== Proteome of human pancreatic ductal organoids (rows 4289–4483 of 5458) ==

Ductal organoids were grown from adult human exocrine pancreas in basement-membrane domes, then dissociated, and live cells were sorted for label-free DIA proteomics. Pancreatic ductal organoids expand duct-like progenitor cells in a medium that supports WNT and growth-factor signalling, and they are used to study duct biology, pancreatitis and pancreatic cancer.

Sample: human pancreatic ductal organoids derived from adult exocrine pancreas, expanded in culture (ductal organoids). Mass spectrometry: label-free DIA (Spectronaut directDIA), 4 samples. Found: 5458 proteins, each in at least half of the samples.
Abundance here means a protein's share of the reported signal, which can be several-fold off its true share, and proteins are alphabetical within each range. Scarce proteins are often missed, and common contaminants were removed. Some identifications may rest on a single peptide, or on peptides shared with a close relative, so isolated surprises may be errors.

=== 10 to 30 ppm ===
- AADAC Arylacetamide deacetylase [P22760]
- AATF Protein AATF [Q9NY61]
- ABCB10 ATP-binding cassette sub-family B member 10, mitochondrial [Q9NRK6]
- ABHD16A Phosphatidylserine lipase ABHD16A [O95870]
- ACOX3 Peroxisomal acyl-coenzyme A oxidase 3 [O15254]
- ACP2 Lysosomal acid phosphatase [P11117]
- AGAP3 Arf-GAP with GTPase, ANK repeat and PH domain-containing protein 3 [Q96P47]
- AHCTF1 Protein ELYS [Q8WYP5]
- AKAP9 A-kinase anchor protein 9 [Q99996]
- AKT1 RAC-alpha serine/threonine-protein kinase [P31749]
- ANKRD28 Serine/threonine-protein phosphatase 6 regulatory ankyrin repeat subunit A [O15084]
- ANO10 Anoctamin-10 [Q9NW15]
- ARB2A Cotranscriptional regulator ARB2A [Q8WUF8]
- ARFGEF3 Brefeldin A-inhibited guanine nucleotide-exchange protein 3 [Q5TH69]
- ARMC1 Armadillo repeat-containing protein 1 [Q9NVT9]
- ASF1A Histone chaperone ASF1A [Q9Y294]
- ASF1B Histone chaperone ASF1B [Q9NVP2]
- ATG12 Ubiquitin-like protein ATG12 [O94817]
- ATPAF1 ATP synthase mitochondrial F1 complex assembly factor 1 [Q5TC12]
- BAG4 BAG family molecular chaperone regulator 4 [O95429]
- BAIAP2L2 BAR/IMD domain-containing adapter protein 2-like 2 [Q6UXY1]
- BECN1 Beclin-1 [Q14457]
- BIRC6 Dual E2 ubiquitin-conjugating enzyme/E3 ubiquitin-protein ligase BIRC6 [Q9NR09]
- BORCS6 BLOC-1-related complex subunit 6 [Q96GS4]
- C12orf57 Protein C10 [Q99622]
- C8orf33 UPF0488 protein C8orf33 [Q9H7E9]
- CA5B Carbonic anhydrase 5B, mitochondrial [Q9Y2D0]
- CADM4 Cell adhesion molecule 4 [Q8NFZ8]
- CAMK2G Calcium/calmodulin-dependent protein kinase type II subunit gamma [Q13555]
- CAPN8 Calpain-8 [A6NHC0]
- CCDC12 Coiled-coil domain-containing protein 12 [Q8WUD4]
- CDC23 Cell division cycle protein 23 homolog [Q9UJX2]
- CDC40 Pre-mRNA-processing factor 17 [O60508]
- CEMIP2 Cell surface hyaluronidase CEMIP2 [Q9UHN6]
- CEP170 Centrosomal protein of 170 kDa [Q5SW79]
- CFL2 Cofilin-2 [Q9Y281]
- CHPF Chondroitin sulfate synthase 2 [Q8IZ52]
- CNNM3 Metal transporter CNNM3 [Q8NE01]
- COX15 Heme A synthase COX15 [Q7KZN9]
- COX6A1 Cytochrome c oxidase subunit 6A1, mitochondrial [P12074]
- CPTP Ceramide-1-phosphate transfer protein [Q5TA50]
- DDA1 DET1- and DDB1-associated protein 1 [Q9BW61]
- DDX54 ATP-dependent RNA helicase DDX54 [Q8TDD1]
- DEGS1 Sphingolipid delta(4)-desaturase DES1 [O15121]
- DIPK2A Divergent protein kinase domain 2A [Q8NDZ4]
- DNAAF10 Dynein axonemal assembly factor 10 [Q96MX6]
- DNM3 Dynamin-3 [Q9UQ16]
- ECE1 Endothelin-converting enzyme 1 [P42892]
- EIF1AX Eukaryotic translation initiation factor 1A, X-chromosomal [P47813]
- EIF1AY Eukaryotic translation initiation factor 1A, Y-chromosomal [O14602]
- ELF1 ETS-related transcription factor Elf-1 [P32519]
- ELP4 Elongator complex protein 4 [Q96EB1]
- ERCC3 General transcription and DNA repair factor IIH helicase/translocase subunit XPB [P19447]
- EXOC2 Exocyst complex component 2 [Q96KP1]
- EXOSC9 Exosome complex component RRP45 [Q06265]
- FAM83G Protein FAM83G [A6ND36]
- FBXL8 F-box/LRR-repeat protein 8 [Q96CD0]
- FCGRT IgG receptor FcRn large subunit p51 [P55899]
- FHIP2A FHF complex subunit HOOK interacting protein 2A [Q5W0V3]
- FKBP15 FK506-binding protein 15 [Q5T1M5]
- FLVCR1 Choline/ethanolamine transporter FLVCR1 [Q9Y5Y0]
- FMR1 Fragile X messenger ribonucleoprotein 1 [Q06787]
- FN3K Fructosamine-3-kinase [Q9H479]
- FUT2 Galactoside alpha-(1,2)-fucosyltransferase 2 [Q10981]
- GATA4 Transcription factor GATA-4 [P43694]
- GATC Glutamyl-tRNA(Gln) amidotransferase subunit C, mitochondrial [O43716]
- GID8 Glucose-induced degradation protein 8 homolog [Q9NWU2]
- GMIP GEM-interacting protein [Q9P107]
- GNL2 Nucleolar GTP-binding protein 2 [Q13823]
- GON7 EKC/KEOPS complex subunit GON7 [Q9BXV9]
- GTPBP10 GTP-binding protein 10 [A4D1E9]
- H6PD GDH/6PGL endoplasmic bifunctional protein [O95479]
- HACL1 2-hydroxyacyl-CoA lyase 1 [Q9UJ83]
- HAX1 HCLS1-associated protein X-1 [O00165]
- HEATR5A HEAT repeat-containing protein 5A [Q86XA9]
- HOOK2 Protein Hook homolog 2 [Q96ED9]
- ICOSLG ICOS ligand [O75144]
- IFFO1 Non-homologous end joining factor IFFO1 [Q0D2I5]
- INTS6 Integrator complex subunit 6 [Q9UL03]
- IREB2 Iron-responsive element-binding protein 2 [P48200]
- IVNS1ABP Influenza virus NS1A-binding protein [Q9Y6Y0]
- JUNB Transcription factor JunB [P17275]
- KIAA1191 Putative monooxygenase p33MONOX [Q96A73]
- KRI1 Protein KRI1 homolog [Q8N9T8]
- LDLRAP1 Low density lipoprotein receptor adapter protein 1 [Q5SW96]
- LGALS7 Galectin-7 [P47929]
- MAD1L1 Mitotic spindle assembly checkpoint protein MAD1 [Q9Y6D9]
- MAGED2 Melanoma-associated antigen D2 [Q9UNF1]
- MAP4K5 Mitogen-activated protein kinase kinase kinase kinase 5 [Q9Y4K4]
- MDC1 Mediator of DNA damage checkpoint protein 1 [Q14676]
- MDN1 Midasin [Q9NU22]
- MEAK7 MTOR-associated protein MEAK7 [Q6P9B6]
- MECP2 Methyl-CpG-binding protein 2 [P51608]
- METTL1 tRNA (guanine-N(7)-)-methyltransferase [Q9UBP6]
- MFSD6 Major facilitator superfamily domain-containing protein 6 [Q6ZSS7]
- MOB1A MOB kinase activator 1A [Q9H8S9]
- MPRIP Myosin phosphatase Rho-interacting protein [Q6WCQ1]
- MRGBP MRG/MORF4L-binding protein [Q9NV56]
- MRPL33 Large ribosomal subunit protein bL33m [O75394]
- MRPL52 Large ribosomal subunit protein mL52 [Q86TS9]
- MTA3 Metastasis-associated protein MTA3 [Q9BTC8]
- MTARC1 Mitochondrial amidoxime-reducing component 1 [Q5VT66]
- MTFR1L Mitochondrial fission regulator 1-like [Q9H019]
- NAA20 N-alpha-acetyltransferase 20 [P61599]
- NBN Nibrin [O60934]
- NDE1 Nuclear distribution protein nudE homolog 1 [Q9NXR1]
- NMNAT1 Nicotinamide/nicotinic acid mononucleotide adenylyltransferase 1 [Q9HAN9]
- NOL3 Nucleolar protein 3 [O60936]
- NPEPL1 Probable aminopeptidase NPEPL1 [Q8NDH3]
- NUB1 NEDD8 ultimate buster 1 [Q9Y5A7]
- NUDT1 Oxidized purine nucleoside triphosphate hydrolase [P36639]
- ORC4 Origin recognition complex subunit 4 [O43929]
- OSBPL2 Oxysterol-binding protein-related protein 2 [Q9H1P3]
- PAAF1 Proteasomal ATPase-associated factor 1 [Q9BRP4]
- PDXP Chronophin [Q96GD0]
- PI4KA Phosphatidylinositol 4-kinase alpha [P42356]
- PIGO GPI ethanolamine phosphate transferase 3, catalytic subunit [Q8TEQ8]
- PIK3C2B Phosphatidylinositol 4-phosphate 3-kinase C2 domain-containing subunit beta [O00750]
- PLEKHA7 Pleckstrin homology domain-containing family A member 7 [Q6IQ23]
- PLRG1 Pleiotropic regulator 1 [O43660]
- PNPLA6 Patatin-like phospholipase domain-containing protein 6 [Q8IY17]
- POMP Proteasome maturation protein [Q9Y244]
- PON3 Serum paraoxonase/lactonase 3 [Q15166]
- PPAN Suppressor of SWI4 1 homolog [Q9NQ55]
- PPFIA1 Liprin-alpha-1 [Q13136]
- PPM1A Protein phosphatase 1A [P35813]
- PRKACA cAMP-dependent protein kinase catalytic subunit alpha [P17612]
- PROM1 Prominin-1 [O43490]
- PRRC2A Protein PRRC2A [P48634]
- PURB Transcriptional regulator protein Pur-beta [Q96QR8]
- RAB11A Ras-related protein Rab-11A [P62491]
- RAI14 Ankycorbin [Q9P0K7]
- RBM28 RNA-binding protein 28 [Q9NW13]
- RBM3 RNA-binding protein 3 [P98179]
- RNASEH2A Ribonuclease H2 subunit A [O75792]
- RPP25L Ribonuclease P protein subunit p25-like protein [Q8N5L8]
- RUNDC1 RUN domain-containing protein 1 [Q96C34]
- RXRB Retinoic acid receptor RXR-beta [P28702]
- S100A8 Protein S100-A8 [P05109]
- SARDH Sarcosine dehydrogenase, mitochondrial [Q9UL12]
- SBF1 Myotubularin-related protein 5 [O95248]
- SCYL3 Protein-associating with the carboxyl-terminal domain of ezrin [Q8IZE3]
- SESN2 Sestrin-2 [P58004]
- SFXN4 Sideroflexin-4 [Q6P4A7]
- SHC1 SHC-transforming protein 1 [P29353]
- SIRT2 NAD-dependent protein deacetylase sirtuin-2 [Q8IXJ6]
- SLC25A19 Mitochondrial thiamine pyrophosphate carrier [Q9HC21]
- SLC43A1 Large neutral amino acids transporter small subunit 3 [O75387]
- SLC50A1 Sugar transporter SWEET1 [Q9BRV3]
- SLC9A1 Sodium/hydrogen exchanger 1 [P19634]
- SMAD3 Mothers against decapentaplegic homolog 3 [P84022]
- SMIM22 Small integral membrane protein 22 [K7EJ46]
- SMNDC1 Survival of motor neuron-related-splicing factor 30 [O75940]
- SNX17 Sorting nexin-17 [Q15036]
- SOX9 Transcription factor SOX-9 [P48436]
- SPPL2B Signal peptide peptidase-like 2B [Q8TCT7]
- SRPK1 SRSF protein kinase 1 [Q96SB4]
- STAU2 Double-stranded RNA-binding protein Staufen homolog 2 [Q9NUL3]
- STK38L Serine/threonine-protein kinase 38-like [Q9Y2H1]
- SYNRG Synergin gamma [Q9UMZ2]
- TAPBPL Tapasin-related protein [Q9BX59]
- TARBP1 tRNA (guanosine(18)-2'-O)-methyltransferase TARBP1 [Q13395]
- TBC1D10B TBC1 domain family member 10B [Q4KMP7]
- TBCC Tubulin-specific chaperone C [Q15814]
- TCEAL3 Transcription elongation factor A protein-like 3 [Q969E4]
- TFIP11 Tuftelin-interacting protein 11 [Q9UBB9]
- TIMM17B Mitochondrial import inner membrane translocase subunit Tim17-B [O60830]
- TMA16 Translation machinery-associated protein 16 [Q96EY4]
- TMEM161A Transmembrane protein 161A [Q9NX61]
- TMEM65 Transmembrane protein 65 [Q6PI78]
- TPRG1L Tumor protein p63-regulated gene 1-like protein [Q5T0D9]
- TRPT1 tRNA 2'-phosphotransferase 1 [Q86TN4]
- TTC1 Tetratricopeptide repeat protein 1 [Q99614]
- TUBAL3 Tubulin alpha chain-like 3 [A6NHL2]
- TUBGCP3 Gamma-tubulin complex component 3 [Q96CW5]
- TUSC2 Tumor suppressor candidate 2 [O75896]
- UBAP2 Ubiquitin-associated protein 2 [Q5T6F2]
- UBE2G2 Ubiquitin-conjugating enzyme E2 G2 [P60604]
- UBR7 Putative E3 ubiquitin-protein ligase UBR7 [Q8N806]
- UGGT2 UDP-glucose:glycoprotein glucosyltransferase 2 [Q9NYU1]
- UPF3B Regulator of nonsense transcripts 3B [Q9BZI7]
- UQCC3 Ubiquinol-cytochrome-c reductase complex assembly factor 3 [Q6UW78]
- UTP18 U3 small nucleolar RNA-associated protein 18 homolog [Q9Y5J1]
- VIRMA Protein virilizer homolog [Q69YN4]
- VPS26B Vacuolar protein sorting-associated protein 26B [Q4G0F5]
- VPS33A Vacuolar protein sorting-associated protein 33A [Q96AX1]
- VPS33B Vacuolar protein sorting-associated protein 33B [Q9H267]
- WAC WW domain-containing adapter protein with coiled-coil [Q9BTA9]
- WAPL Wings apart-like protein homolog [Q7Z5K2]
- WDR48 WD repeat-containing protein 48 [Q8TAF3]
- WNK1 Serine/threonine-protein kinase WNK1 [Q9H4A3]
- XPC DNA repair protein complementing XP-C cells [Q01831]
- YTHDF1 YTH domain-containing family protein 1 [Q9BYJ9]
- ZC3H11A Zinc finger CCCH domain-containing protein 11A [O75152]
- ZFP36L2 mRNA decay activator protein ZFP36L2 [P47974]